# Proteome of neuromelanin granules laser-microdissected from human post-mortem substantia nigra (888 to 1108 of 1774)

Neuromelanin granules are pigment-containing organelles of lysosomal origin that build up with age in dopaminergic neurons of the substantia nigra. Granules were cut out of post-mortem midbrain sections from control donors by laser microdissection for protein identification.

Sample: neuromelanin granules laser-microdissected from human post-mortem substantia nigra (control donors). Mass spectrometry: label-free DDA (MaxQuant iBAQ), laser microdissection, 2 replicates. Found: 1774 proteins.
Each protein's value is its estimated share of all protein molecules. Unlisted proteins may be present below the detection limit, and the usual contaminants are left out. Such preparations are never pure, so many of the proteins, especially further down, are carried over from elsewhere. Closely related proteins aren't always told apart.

888. ADD3, Gamma-adducin	89 ppm, usual location: cytoplasm and cytoskeleton
889. RAB3C, Ras-related protein Rab-3C	89 ppm, usual location: cell membrane
890. PAFAH1B1, Platelet-activating factor acetylhydrolase IB subunit beta	89 ppm, usual location: cytoplasm and cytoskeleton
891. GSTM1/GSTM4, Glutathione S-transferase Mu 1	88 ppm, usual location: cytoplasm
892. SEC61B, Protein transport protein Sec61 subunit beta	88 ppm, detected in 1 of 2, usual location: endoplasmic reticulum
893. HARS1, Histidine--tRNA ligase, cytoplasmic	88 ppm, usual location: cytoplasm
894. MYO5A, Unconventional myosin-Va	87 ppm
895. SNRPD2, Small nuclear ribonucleoprotein Sm D2	87 ppm, usual location: cytoplasm and cytosol
896. BSCL2, Seipin	86 ppm, usual location: endoplasmic reticulum and lipid droplet
897. GANAB, Neutral alpha-glucosidase AB	86 ppm, usual location: endoplasmic reticulum and Golgi
898. LSM12, Protein LSM12	86 ppm, usual location: cytoplasm
899. DDX5, Probable ATP-dependent RNA helicase DDX5	86 ppm, usual location: nucleus and nucleolus
900. MYADM, Myeloid-associated differentiation marker	85 ppm, usual location: membrane
901. MT-ND5, NADH-ubiquinone oxidoreductase chain 5	85 ppm, usual location: mitochondrion
902. FKBP8, Peptidyl-prolyl cis-trans isomerase FKBP8	85 ppm, usual location: mitochondrion
903. TIMM9, Mitochondrial import inner membrane translocase subunit Tim9	85 ppm, usual location: mitochondrion
904. ARL2, ADP-ribosylation factor-like protein 2	85 ppm, usual location: mitochondrion and cytoplasm
905. CSNK2A1/CSNK2A3, Casein kinase II subunit alpha	85 ppm, usual location: nucleus
906. DNAJB6, DnaJ homolog subfamily B member 6	84 ppm, usual location: cytoplasm and perinuclear region
907. UGP2, UTP--glucose-1-phosphate uridylyltransferase	84 ppm, usual location: cytoplasm
908. DHRS7, Dehydrogenase/reductase SDR family member 7	84 ppm, usual location: endoplasmic reticulum
909. PFDN2, Prefoldin subunit 2	84 ppm, usual location: nucleus and cytoplasm
910. MBOAT7, Membrane-bound acylglycerophosphatidylinositol O-acyltransferase MBOAT7	84 ppm, usual location: endoplasmic reticulum
911. HBG2/HBG1, Hemoglobin subunit gamma-2	84 ppm
912. TMEM65, Transmembrane protein 65	83 ppm, usual location: cell membrane and mitochondrion
913. ERMN, Ermin	83 ppm, usual location: cytoplasm and cytoskeleton
914. NUDT21, Cleavage and polyadenylation specificity factor subunit 5	83 ppm, usual location: nucleus and cytoplasm
915. PPP2R2A, Serine/threonine-protein phosphatase 2A 55 kDa regulatory subunit B alpha isoform	82 ppm
916. LAMTOR2, Ragulator complex protein LAMTOR2	82 ppm, usual location: late endosome membrane and lysosome
917. GJA1, Gap junction alpha-1 protein	82 ppm, usual location: cell membrane and cell junction
918. NANS, N-acetylneuraminate-9-phosphate synthase	82 ppm
919. HINT1, Adenosine 5'-monophosphoramidase HINT1	82 ppm, usual location: cytoplasm and nucleus
920. APEH, Acylamino-acid-releasing enzyme	82 ppm, usual location: cytoplasm
921. HNRNPM, Heterogeneous nuclear ribonucleoprotein M	82 ppm, usual location: nucleus and nucleolus
922. KHDRBS1, KH domain-containing, RNA-binding, signal transduction-associated protein 1	81 ppm, usual location: nucleus and cytoplasm
923. COA3, Cytochrome c oxidase assembly factor 3 homolog, mitochondrial	81 ppm, detected in 1 of 2, usual location: mitochondrion
924. NHERF1, Na(+)/H(+) exchange regulatory cofactor NHE-RF1	81 ppm, usual location: cytoplasm and apical cell membrane
925. PABPC4, Polyadenylate-binding protein 4	80 ppm, usual location: cytoplasm
926. OPTN, Optineurin	80 ppm, usual location: cytoplasm and perinuclear region
927. A2M, Alpha-2-macroglobulin	80 ppm, usual location: secreted
928. ANP32E, Acidic leucine-rich nuclear phosphoprotein 32 family member E	80 ppm, usual location: cytoplasm and nucleus
929. ME2, NAD-dependent malic enzyme, mitochondrial	80 ppm, usual location: mitochondrion
930. CAPG, Macrophage-capping protein	79 ppm, usual location: nucleus and cytoplasm
931. AARS1, Alanine--tRNA ligase, cytoplasmic	79 ppm, usual location: cytoplasm and nucleus
932. HSD17B12, Very-long-chain 3-oxoacyl-CoA reductase	79 ppm, usual location: endoplasmic reticulum
933. MAT2A, S-adenosylmethionine synthase isoform type-2	79 ppm
934. ORM1, Alpha-1-acid glycoprotein 1	79 ppm, usual location: secreted
935. P4HB, Protein disulfide-isomerase	78 ppm, usual location: endoplasmic reticulum and melanosome
936. PSMD3, 26S proteasome non-ATPase regulatory subunit 3	78 ppm
937. DHX9, ATP-dependent RNA helicase A	78 ppm, usual location: nucleus and nucleoplasm
938. PFDN6, Prefoldin subunit 6	78 ppm
939. STOML2, Stomatin-like protein 2, mitochondrial	78 ppm, usual location: cell membrane and mitochondrion
940. TSN, Translin	77 ppm, usual location: cytoplasm and nucleus
941. ACAA2, 3-ketoacyl-CoA thiolase, mitochondrial	77 ppm, usual location: mitochondrion
942. COPA, Coatomer subunit alpha	77 ppm, usual location: cytoplasm and Golgi
943. WDR1, WD repeat-containing protein 1	76 ppm, usual location: cytoplasm and cytoskeleton
944. ACTR2, Actin-related protein 2	76 ppm, usual location: cytoplasm and cytoskeleton
945. USP14, Ubiquitin carboxyl-terminal hydrolase 14	76 ppm, usual location: cytoplasm and cell membrane
946. PSMC1, 26S proteasome regulatory subunit 4	76 ppm, usual location: cytoplasm and nucleus
947. TTYH1, Protein tweety homolog 1	75 ppm, usual location: cell membrane
948. DDC, Aromatic-L-amino-acid decarboxylase	75 ppm
949. SSR4, Translocon-associated protein subunit delta	75 ppm, usual location: endoplasmic reticulum
950. GNG4, Guanine nucleotide-binding protein G(I)/G(S)/G(O) subunit gamma-4	75 ppm, detected in 1 of 2, usual location: cell membrane
951. PSMC4, 26S proteasome regulatory subunit 6B	75 ppm, usual location: cytoplasm and nucleus
952. GNAI1, Guanine nucleotide-binding protein G(i) subunit alpha-1	75 ppm, usual location: nucleus and cytoplasm
953. EIF3K, Eukaryotic translation initiation factor 3 subunit K	75 ppm, usual location: nucleus and cytoplasm
954. PSMB3, Proteasome subunit beta type-3	75 ppm, usual location: cytoplasm and nucleus
955. ARPC5L, Actin-related protein 2/3 complex subunit 5-like protein	75 ppm, usual location: cytoplasm and cytoskeleton
956. TMED7, Transmembrane emp24 domain-containing protein 7	74 ppm, usual location: endoplasmic reticulum and Golgi
957. NRAS, GTPase NRas	74 ppm, usual location: cell membrane and Golgi
958. STX12, Syntaxin-12	73 ppm, usual location: endosome membrane and Golgi
959. SARS1, Serine--tRNA ligase, cytoplasmic	73 ppm, usual location: cytoplasm and nucleus
960. GARS1, Glycine--tRNA ligase	73 ppm, usual location: cytoplasm and cell projection
961. NCLN, BOS complex subunit NCLN	72 ppm, usual location: endoplasmic reticulum
962. PDXP, Chronophin	72 ppm, usual location: cytoplasm and cytosol
963. CTTN, Src substrate cortactin	72 ppm, usual location: cytoplasm and cytoskeleton
964. GUK1, Guanylate kinase	72 ppm, usual location: photoreceptor inner segment and cytoplasm
965. ARL3, ADP-ribosylation factor-like protein 3	71 ppm, usual location: Golgi and cytoplasm
966. HABP4, Intracellular hyaluronan-binding protein 4	71 ppm, usual location: nucleus and cytoplasm
967. LHPP, Phospholysine phosphohistidine inorganic pyrophosphate phosphatase	71 ppm, usual location: cytoplasm and nucleus
968. TOM1L2, TOM1-like protein 2	71 ppm
969. HINT2, Adenosine 5'-monophosphoramidase HINT2	70 ppm, usual location: mitochondrion
970. KPNA4, Importin subunit alpha-3	70 ppm, usual location: cytoplasm and nucleus
971. NAP1L1, Nucleosome assembly protein 1-like 1	70 ppm, usual location: nucleus and melanosome
972. CDC37, Hsp90 co-chaperone Cdc37	70 ppm, usual location: cytoplasm
973. PIP4K2A, Phosphatidylinositol 5-phosphate 4-kinase type-2 alpha	70 ppm, usual location: cell membrane and nucleus
974. TOM1, Target of Myb1 membrane trafficking protein	70 ppm, usual location: cytoplasm and endosome membrane
975. PDIA4, Protein disulfide-isomerase A4	70 ppm, usual location: endoplasmic reticulum and melanosome
976. GAD2, Glutamate decarboxylase 2	70 ppm, usual location: cytoplasm and cytosol
977. RNASET2, Ribonuclease T2	70 ppm, usual location: secreted and lysosome
978. COPZ1, Coatomer subunit zeta-1	70 ppm, detected in 1 of 2, usual location: cytoplasm and Golgi
979. NDRG1, Protein NDRG1	70 ppm, usual location: cytoplasm and cytosol
980. AIMP2, Aminoacyl tRNA synthase complex-interacting multifunctional protein 2	70 ppm, usual location: cytoplasm and cytosol
981. PRKCG, Protein kinase C gamma type	69 ppm, usual location: cytoplasm and perinuclear region
982. SNRPE, Small nuclear ribonucleoprotein E	69 ppm, detected in 1 of 2, usual location: cytoplasm and cytosol
983. VPS26A, Vacuolar protein sorting-associated protein 26A	68 ppm, usual location: cytoplasm and endosome membrane
984. SNU13, NHP2-like protein 1	68 ppm, usual location: nucleus and nucleolus
985. RAB21, Ras-related protein Rab-21	68 ppm, usual location: endoplasmic reticulum and Golgi
986. PFKL, ATP-dependent 6-phosphofructokinase, liver type	68 ppm, usual location: cytoplasm
987. LGALS3, Galectin-3	68 ppm, usual location: cytoplasm and nucleus
988. SEPTIN11, Septin-11	68 ppm, usual location: cytoplasm and cytoskeleton
989. AHSA1, Activator of 90 kDa heat shock protein ATPase homolog 1	68 ppm, usual location: cytoplasm and cytosol
990. CPE, Carboxypeptidase E	67 ppm, usual location: cytoplasmic vesicle and secretory vesicle
991. CPNE3, Copine-3	67 ppm, usual location: nucleus and cytoplasm
992. NEGR1, Neuronal growth regulator 1	67 ppm, usual location: cell membrane
993. CHMP5, Charged multivesicular body protein 5	67 ppm, detected in 1 of 2, usual location: cytoplasm and cytosol
994. GRB2, Growth factor receptor-bound protein 2	67 ppm, usual location: nucleus and cytoplasm
995. JPT1, Jupiter microtubule associated homolog 1	67 ppm, detected in 1 of 2, usual location: nucleus and cytoplasm
996. PGRMC2, Membrane-associated progesterone receptor component 2	66 ppm, usual location: membrane and nucleus
997. CARHSP1, Calcium-regulated heat-stable protein 1	66 ppm, usual location: cytoplasm and p-body
998. SLC25A1, Tricarboxylate transport protein, mitochondrial	66 ppm, usual location: mitochondrion
999. ALYREF, THO complex subunit 4	65 ppm, usual location: nucleus and cytoplasm
1000. COPS6, COP9 signalosome complex subunit 6	65 ppm, usual location: nucleus and cytoplasm
1001. CRYZ, Quinone oxidoreductase	65 ppm, usual location: cytoplasm
1002. GPD1L, Glycerol-3-phosphate dehydrogenase 1-like protein	65 ppm, usual location: cytoplasm
1003. GBA1, Lysosomal acid glucosylceramidase	65 ppm, usual location: lysosome
1004. GLIPR2, Golgi-associated plant pathogenesis-related protein 1	65 ppm, detected in 1 of 2, usual location: Golgi
1005. ADD2, Beta-adducin	65 ppm, usual location: cytoplasm and cytoskeleton
1006. LAP3, Cytosol aminopeptidase	65 ppm, usual location: cytoplasm
1007. DPYSL4, Dihydropyrimidinase-related protein 4	64 ppm, usual location: cytoplasm
1008. ILF3, Interleukin enhancer-binding factor 3	64 ppm, usual location: nucleus and nucleolus
1009. CADM3, Cell adhesion molecule 3	64 ppm, usual location: cell membrane and cell junction
1010. AIFM1, Apoptosis-inducing factor 1, mitochondrial	63 ppm, usual location: mitochondrion and cytoplasm
1011. UBE2V2/UBE2V1, Ubiquitin-conjugating enzyme E2 variant 2	63 ppm, detected in 1 of 2
1012. GSR, Glutathione reductase, mitochondrial	63 ppm, usual location: mitochondrion and cytoplasm
1013. GNPTG, N-acetylglucosamine-1-phosphotransferase subunit gamma	63 ppm, detected in 1 of 2, usual location: secreted and Golgi
1014. CYFIP2, Cytoplasmic FMR1-interacting protein 2	63 ppm, usual location: cytoplasm and nucleus
1015. DIRAS1, GTP-binding protein Di-Ras1	62 ppm, usual location: cell membrane
1016. NADK2, NAD kinase 2, mitochondrial	62 ppm, usual location: mitochondrion
1017. ADISSP, Adipose-secreted signaling protein	62 ppm, detected in 1 of 2, usual location: secreted
1018. APOA1, Apolipoprotein A-I	62 ppm, usual location: secreted
1019. EPB41L2, Band 4.1-like protein 2	62 ppm, usual location: cytoplasm and cytoskeleton
1020. CALB1, Calbindin	62 ppm
1021. VPS26B, Vacuolar protein sorting-associated protein 26B	62 ppm, usual location: cytoplasm and membrane
1022. TMED4, Transmembrane emp24 domain-containing protein 4	62 ppm, detected in 1 of 2, usual location: endoplasmic reticulum
1023. DNAJB11, DnaJ homolog subfamily B member 11	62 ppm, usual location: endoplasmic reticulum
1024. PRKAR2A, cAMP-dependent protein kinase type II-alpha regulatory subunit	61 ppm, usual location: cytoplasm and cell membrane
1025. GSK3B, Glycogen synthase kinase-3 beta	61 ppm, usual location: cytoplasm and nucleus
1026. MGST1, Microsomal glutathione S-transferase 1	61 ppm, detected in 1 of 2, usual location: endoplasmic reticulum and mitochondrion
1027. ALDH3A2, Aldehyde dehydrogenase family 3 member A2	61 ppm, usual location: microsome membrane and endoplasmic reticulum
1028. PLEC, Plectin	61 ppm, usual location: cytoplasm and cytoskeleton
1029. TMOD2, Tropomodulin-2	61 ppm, usual location: cytoplasm and cytoskeleton
1030. PSMD14, 26S proteasome non-ATPase regulatory subunit 14	61 ppm, detected in 1 of 2
1031. CYRIB, CYFIP-related Rac1 interactor B	61 ppm, usual location: membrane and mitochondrion
1032. NACA, Nascent polypeptide-associated complex subunit alpha, muscle-specific form	60 ppm, usual location: cytoplasm and nucleus
1033. IARS2, Isoleucine--tRNA ligase, mitochondrial	59 ppm, usual location: mitochondrion
1034. SACM1L, Phosphatidylinositol-3-phosphatase SAC1	59 ppm, usual location: endoplasmic reticulum and Golgi
1035. UQCC2, Ubiquinol-cytochrome c reductase complex assembly factor 2	59 ppm, usual location: mitochondrion
1036. NOMO2/NOMO3, BOS complex subunit NOMO2	59 ppm, usual location: endoplasmic reticulum
1037. XRCC5, X-ray repair cross-complementing protein 5	59 ppm, usual location: nucleus and nucleolus
1038. NACAD, NAC-alpha domain-containing protein 1	59 ppm, usual location: cytoplasm and nucleus
1039. TTR, Transthyretin	59 ppm, usual location: secreted and cytoplasm
1040. NUDT5, ADP-sugar pyrophosphatase	58 ppm, detected in 1 of 2, usual location: nucleus
1041. ITFG1, T-cell immunomodulatory protein	58 ppm, usual location: secreted and membrane
1042. PRDX4, Peroxiredoxin-4	58 ppm, usual location: cytoplasm and endoplasmic reticulum
1043. PSPC1, Paraspeckle component 1	58 ppm, usual location: nucleus and nucleolus
1044. ANK2, Ankyrin-2	58 ppm, usual location: cytoplasm and cytoskeleton
1045. PSMC2, 26S proteasome regulatory subunit 7	57 ppm, usual location: cytoplasm
1046. HNRNPU, Heterogeneous nuclear ribonucleoprotein U	57 ppm, usual location: nucleus and chromosome
1047. GAA, Lysosomal alpha-glucosidase	57 ppm, usual location: lysosome
1048. DDT/DDTL, D-dopachrome decarboxylase	57 ppm, usual location: cytoplasm
1049. BLVRB, Flavin reductase (NADPH)	57 ppm, usual location: cytoplasm
1050. PSMA4, Proteasome subunit alpha type-4	57 ppm, usual location: cytoplasm and nucleus
1051. IVD, Isovaleryl-CoA dehydrogenase, mitochondrial	57 ppm, usual location: mitochondrion
1052. ARPC2, Actin-related protein 2/3 complex subunit 2	57 ppm, usual location: cytoplasm and cytoskeleton
1053. BCL2L13, Bcl-2-like protein 13	56 ppm, usual location: mitochondrion and nucleus
1054. ARCN1, Coatomer subunit delta	56 ppm, usual location: cytoplasm and Golgi
1055. GSTK1, Glutathione S-transferase kappa 1	56 ppm, detected in 1 of 2, usual location: peroxisome
1056. STAU2, Double-stranded RNA-binding protein Staufen homolog 2	56 ppm, usual location: cytoplasm and nucleus
1057. PSMA2, Proteasome subunit alpha type-2	56 ppm, usual location: cytoplasm and nucleus
1058. GPD2, Glycerol-3-phosphate dehydrogenase, mitochondrial	56 ppm, usual location: mitochondrion
1059. PFDN1, Prefoldin subunit 1	56 ppm, detected in 1 of 2
1060. ACAD9, Complex I assembly factor ACAD9, mitochondrial	56 ppm, usual location: mitochondrion
1061. PTGR1, Prostaglandin reductase 1	56 ppm, usual location: cytoplasm
1062. FN3K, Fructosamine-3-kinase	55 ppm
1063. NECAP1, Adaptin ear-binding coat-associated protein 1	54 ppm, usual location: cytoplasmic vesicle and clathrin-coated vesicle membrane
1064. TMEM109, Voltage-gated monoatomic cation channel TMEM109	54 ppm, usual location: nucleus and endoplasmic reticulum
1065. TERF2IP, Telomeric repeat-binding factor 2-interacting protein 1	54 ppm, usual location: nucleus and cytoplasm
1066. PGLS, 6-phosphogluconolactonase	54 ppm, usual location: cytoplasm
1067. BSG, Basigin	54 ppm, detected in 1 of 2, usual location: melanosome and cell membrane
1068. ARSB, Arylsulfatase B	54 ppm, usual location: lysosome and cell surface
1069. ACADM, Medium-chain specific acyl-CoA dehydrogenase, mitochondrial	54 ppm, usual location: mitochondrion
1070. LETM1, Mitochondrial proton/calcium exchanger protein	53 ppm, usual location: mitochondrion
1071. BDH1, D-beta-hydroxybutyrate dehydrogenase, mitochondrial	53 ppm, usual location: mitochondrion
1072. ME1, NADP-dependent malic enzyme	53 ppm, usual location: cytoplasm
1073. NONO, Non-POU domain-containing octamer-binding protein	53 ppm, usual location: nucleus and nucleolus
1074. PTDSS1, Phosphatidylserine synthase 1	53 ppm, usual location: endoplasmic reticulum
1075. RBP1, Retinol-binding protein 1	53 ppm, detected in 1 of 2, usual location: cytoplasm and lipid droplet
1076. DNAJB1, DnaJ homolog subfamily B member 1	53 ppm, usual location: cytoplasm and nucleus
1077. LONP1, Lon protease homolog, mitochondrial	53 ppm, usual location: mitochondrion
1078. DCTN1, Dynactin subunit 1	53 ppm, usual location: cytoplasm and cytoskeleton
1079. GNPDA1, Glucosamine-6-phosphate deaminase 1	53 ppm, usual location: cytoplasm
1080. CCDC6, Coiled-coil domain-containing protein 6	53 ppm, detected in 1 of 2, usual location: cytoplasm and cytoskeleton
1081. SEC61A1, Protein transport protein Sec61 subunit alpha isoform 1	53 ppm, usual location: endoplasmic reticulum
1082. PC, Pyruvate carboxylase, mitochondrial	53 ppm, usual location: mitochondrion
1083. ACLY, ATP-citrate synthase	52 ppm, usual location: cytoplasm and cytosol
1084. RAB4A, Ras-related protein Rab-4A	52 ppm, usual location: membrane and cytoplasm
1085. PSMD7, 26S proteasome non-ATPase regulatory subunit 7	52 ppm
1086. ILF2, Interleukin enhancer-binding factor 2	52 ppm, usual location: nucleus and nucleolus
1087. PPP1R7, Protein phosphatase 1 regulatory subunit 7	51 ppm, usual location: nucleus
1088. SYPL1, Synaptophysin like 1	51 ppm, detected in 1 of 2
1089. REEP5, Receptor expression-enhancing protein 5	51 ppm, detected in 1 of 2, usual location: endoplasmic reticulum and sarcoplasmic reticulum membrane
1090. HSPA2, Heat shock-related 70 kDa protein 2	51 ppm, usual location: cytoplasm and cytoskeleton
1091. CMPK1, UMP-CMP kinase	51 ppm, usual location: nucleus and cytoplasm
1092. EIF3E, Eukaryotic translation initiation factor 3 subunit E	51 ppm, usual location: cytoplasm and nucleus
1093. MMS19, MMS19 nucleotide excision repair protein homolog	51 ppm, usual location: nucleus and cytoplasm
1094. SYT2, Synaptotagmin-2	51 ppm, usual location: cytoplasmic vesicle and secretory vesicle
1095. CETN2, Centrin-2	50 ppm, detected in 1 of 2, usual location: cytoplasm and cytoskeleton
1096. CUL5, Cullin-5	50 ppm, detected in 1 of 2, usual location: nucleus
1097. CORO1A, Coronin-1A	50 ppm, usual location: cytoplasm and cytoskeleton
1098. MTCH2, Mitochondrial carrier homolog 2	50 ppm, usual location: mitochondrion
1099. ATP6V1C1, V-type proton ATPase subunit C 1	50 ppm, usual location: cytoplasmic vesicle and secretory vesicle
1100. ACHE, Acetylcholinesterase	49 ppm, usual location: synapse and secreted
1101. GSS, Glutathione synthetase	49 ppm
1102. EIF4E, Eukaryotic translation initiation factor 4E	49 ppm, detected in 1 of 2, usual location: cytoplasm and p-body
1103. HPX, Hemopexin	49 ppm, usual location: secreted
1104. STX1A, Syntaxin-1A	49 ppm, usual location: cytoplasmic vesicle and secretory vesicle
1105. TARDBP, TAR DNA-binding protein 43	49 ppm, usual location: nucleus and cytoplasm
1106. ARPC1A, Actin-related protein 2/3 complex subunit 1A	49 ppm, usual location: cytoplasm and cytoskeleton
1107. TPM4/TPM2, Tropomyosin alpha-4 chain	49 ppm, usual location: cytoplasm and cytoskeleton
1108. TMCO1, Calcium load-activated calcium channel	49 ppm, detected in 1 of 2, usual location: endoplasmic reticulum and Golgi